## Smyd2 N-lysine methyltransferase SMYD2 in Mus musculus [Q8R5A0]

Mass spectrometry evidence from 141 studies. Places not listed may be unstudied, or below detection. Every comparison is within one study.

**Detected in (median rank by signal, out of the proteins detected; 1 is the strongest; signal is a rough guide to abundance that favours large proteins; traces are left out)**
  muscle stem cells — no. 680 of 6900 (1 study)
  subcutaneous adipose tissue — no. 930 of 8700 (1 study)
  visceral adipose tissue — no. 1200 of 8700 (1 study)
  gastrocnemius muscle — no. 1100 of 3800 (4 studies, 850 to 1500)
  muscle — no. 1100 of 3500 (1 study)
  Hepa 1-6 cells — no. 1600 of 6100 (2 studies, 1100 to 2200)
  B16-F10 cells — no. 1900 of 7400 (1 study)
  quadriceps muscle — no. 1300 of 3100 (3 studies, 980 to 1700)
  tibialis anterior muscle — no. 1100 of 2500 (2 studies, 1000 to 1300)
  triceps brachii muscle — no. 1100 of 2000 (1 study)
  skeletal muscle — no. 1400 of 3500 (14 studies, middle half 1300 to 1800)
  C2C12 cells — no. 2200 of 7200 (1 study)
  IMG microglial cells — no. 2500 of 7700 (2 studies, 870 to 4200)
  heart left ventricle — no. 2100 of 4600 (4 studies, 1300 to 2900)
  right ventricle — no. 2200 of 4900 (3 studies, 2200 to 2700)
  diaphragm — no. 2600 of 6100 (1 study)
  left ventricle — no. 2300 of 4900 (4 studies, 1800 to 2800)
  NIH-3T3 cells — no. 2800 of 6800 (3 studies, 2700 to 3100)
  heart — no. 2400 of 4800 (17 studies, middle half 1900 to 2700)
  posterior presomitic mesoderm — no. 3000 of 7400 (1 study)
  dorsal root ganglion — no. 3300 of 8800 (2 studies, 1900 to 4600)
  activated CD4+ T cells — no. 2400 of 4600 (2 studies, 2300 to 2400)
  cardiac outflow tract — no. 2900 of 6200 (1 study)
  soleus muscle — no. 2600 of 4900 (4 studies, 2200 to 2900)
  anterior presomitic mesoderm — no. 3200 of 7500 (1 study)
  T-cell blasts — no. 2500 of 4100 (1 study)
  E0771 cells — no. 3000 of 6000 (1 study)
  muscle-tendon junction — no. 2300 of 3400 (1 study)
  NSC-34 cells — no. 3200 of 6300 (1 study)
  somites — no. 3500 of 7500 (1 study)
  Ba/F3 cells — no. 3000 of 5700 (1 study)
  N9 microglia — no. 3200 of 6300 (1 study)
  embryonic fibroblasts — no. 3400 of 6800 (12 studies, middle half 3000 to 4200)
  MH22a cells — no. 3300 of 6300 (1 study)
  blood progenitor cells — no. 3800 of 8300 (1 study)
  neuroblastoma tumor — no. 3800 of 8200 (2 studies, 3500 to 4100)
  pericytes — no. 3000 of 5000 (1 study)
  cardiomyocytes — no. 3300 of 5800 (2 studies, 2900 to 3800)
  LM3 cells — no. 3300 of 5800 (1 study)
  AML12 cells — no. 3300 of 5600 (2 studies, 1800 to 4800)
  colon — no. 4200 of 8700 (2 studies, 2200 to 6200)
  small cell lung cancer cells — no. 3400 of 5700 (1 study)
  fibroblasts — no. 4100 of 7900 (1 study)
  embryonic stem cells — no. 3700 of 6500 (6 studies, 3000 to 4900)
  ML-1 cells — no. 3900 of 7000 (1 study)
  AML cells — no. 3600 of 5600 (1 study)
  T cells — no. 3800 of 6100 (1 study)
  lung tumor — no. 3600 of 5500 (1 study)
  iKras PDAC cells — no. 3500 of 5100 (1 study)
  immortalized bone marrow-derived macrophages — no. 3500 of 5100 (1 study)
  liver — no. 4400 of 7900 (2 studies, 3900 to 4800)
  CD8+ T cells — no. 4300 of 7400 (4 studies, 4000 to 4500)
  podocytes — no. 4400 of 7400 (1 study)
  MIN6 cells — no. 4600 of 8300 (1 study)
  tenocytes — no. 4000 of 6200 (1 study)
  lymph node T cells — no. 4300 of 7000 (1 study)
  hepatocytes — no. 4600 of 7700 (2 studies, 4500 to 4600)
  B16 cells — no. 3900 of 5600 (1 study)
  spermatocytes — no. 4400 of 7000 (1 study)
  hematopoietic progenitor cells — no. 4300 of 6600 (1 study)
  epididymal white adipose tissue — no. 4400 of 6700 (2 studies, 3900 to 4900)
  BV-2 cells — no. 4600 of 7100 (2 studies, 4100 to 5200)
  colon epithelial cells — no. 4800 of 7700 (1 study)
  kidney — no. 4500 of 6800 (1 study)
  spinal cord — no. 4700 of 6900 (1 study)
  brain — no. 5400 of 8900 (4 studies, 2600 to 6400)
  primary neurons — no. 5500 of 9200 (1 study)
  hepatoma cells — no. 5400 of 8600 (1 study)
  cortical neurons — no. 4800 of 6900 (1 study)
  spinal cord stem cell cultures — no. 5200 of 7700 (1 study)
  mammary xenograft tumor (Homo sapiens with Mus musculus) — no. 5400 of 8100 (1 study)
  hippocampal neurons — no. 5500 of 8000 (1 study)
  thalamus — no. 5900 of 8800 (1 study)

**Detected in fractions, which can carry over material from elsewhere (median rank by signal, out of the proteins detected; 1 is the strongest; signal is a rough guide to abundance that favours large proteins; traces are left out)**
  T-cell blasts, exosomes — no. 140 of 3100 (1 study)
  T-cell blasts, T-cell immunological synaptosomes — no. 910 of 3300 (1 study)

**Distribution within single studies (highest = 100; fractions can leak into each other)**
  right ventricle 100, left ventricle 66, right atrium 4, left atrium 3
  skeletal muscle 100, heart 73, subcutaneous white adipose tissue 20, gonadal adipose tissue 17, down to large intestine 13
  dorsal root ganglion 100, dorsal spinal cord 51, paw skin 9

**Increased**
  B cells purified from lymph nodes of adult C57BL/6 mice; anti-IgM + anti-CD40 + IL-4 (40 h) vs naive: quantified only in IgM + CD40 + IL-4 (n=3)
  B cells purified from lymph nodes of adult C57BL/6 mice; anti-IgM + IL-4 (40 h) vs naive: quantified only in IgM + IL-4 (n=3)
  primary CD4+ T cells from mice transduced with an empty vector; CD3/CD28 activation for 24 h vs non-stimulated, empty vector: 1.5-fold (n=4)
  primary CD4+ T cells from mice transduced with an empty vector; CD3/CD28 activation for 48 h vs non-stimulated, empty vector: 1.6-fold (n=4)
  CD8+ T cells from wild-type mice; CD3/CD28 stimulation for 48 h vs not stimulated, Foxk1 knockout: 3.8-fold (n=4)
  EpCAM+ colonic epithelial cells sorted from distal colon of C57BL/6 mice; wild-type C. rodentium-attached cells (6 dpi) vs uninfected: 1.8-fold (n=3)
  EpCAM+ colonic epithelial cells sorted from distal colon of C57BL/6 mice; CRM12 C. rodentium-attached cells (6 dpi) vs uninfected: 1.8-fold (n=3)
  46C mouse embryonic stem cells; 2i + LIF medium vs serum + LIF medium: 1.9-fold (n=2)
  heart tissue of mice; heterozygous Chchd10 mutant knock-in vs wild type: 1.4-fold (n=4)
  heart of young mice; cardiac-specific Cox10 knockout vs wild type: 2.2-fold (n=5)
  NP-40 soluble fraction of left ventricles of 14-17 week old mice; Rbm20 P635L knock-in vs wild type: 1.6-fold (n=6)
  NP-40 soluble fraction of left ventricles of 14-17 week old mice; Rbm20 R636Q knock-in vs wild type: 1.6-fold (n=6)
  NP-40 soluble fraction of left ventricles of 14-17 week old mice; Rbm20 knockout vs wild type: 1.3-fold (n=4)

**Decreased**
  immortalized mouse embryonic fibroblasts; Lonp1 siRNA knockdown (48 h) vs non-targeting siRNA: 1.6-fold (n=3)
  immortalized mouse embryonic fibroblasts; Clpp knockout plus Lonp1 knockdown vs control: 1.6-fold (n=3)
  mouse embryonic stem cells (E14TG2a) differentiated towards epiblast-like cells; 24 h of epiblast-like cell induction vs untreated: 2.7-fold (n=4)
  mouse embryonic stem cells (E14TG2a) differentiated towards epiblast-like cells; 48 h of epiblast-like cell induction vs untreated: 3.9-fold (n=4)
  mouse embryonic stem cells (E14TG2a) differentiated towards epiblast-like cells; 72 h of epiblast-like cell induction vs untreated: 2.1-fold (n=4)
  gastrocnemius muscle of adult male mice; muscle-specific Taz knockout vs wild type, both on high-fat diet with fish oil: 1.5-fold (n=4)
  kidney of C57BL/6J mice; 4 weeks vs 1 week of age: 4-fold (n=10)
  allograft tumors of mouse melanoma cells grown in C57BL/6 mice; Ndufs4 knockout vs non-targeting control: 1.6-fold (n=4)
  cultured NG2-positive pericytes from mouse skin; siRNA knockdown vs negative control siRNA: 2.3-fold (n=3)
  tibialis anterior skeletal muscle of adult mice; p300/CBP double knockout (day 5) vs wild type: 1.6-fold (n=3)
  sorted male germ cells from mouse testis; zygotene vs leptotene spermatocytes: 6.8-fold (n=3)

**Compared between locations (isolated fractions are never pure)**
  Mus musculus; dorsal spinal cord vs dorsal root ganglia: 1.9-fold lower (n=6)
  heart tissue of mice; left atrium vs left ventricle: 20-fold lower (n=3)
  heart tissue of mice; right atrium vs right ventricle: 26-fold lower (n=3)
  Mus musculus T-cell blasts; TIS vs parental cell lysate: 9.8-fold higher (n=3)
  Mus musculus T-cell blasts; exosomes vs parental cell lysate: 190-fold higher (n=3)
  Mus musculus T-cell blasts; TIS vs parental cell lysate: 17-fold higher (n=3)
  Mus musculus T-cell blasts; exosomes vs parental cell lysate: 31-fold higher (n=3)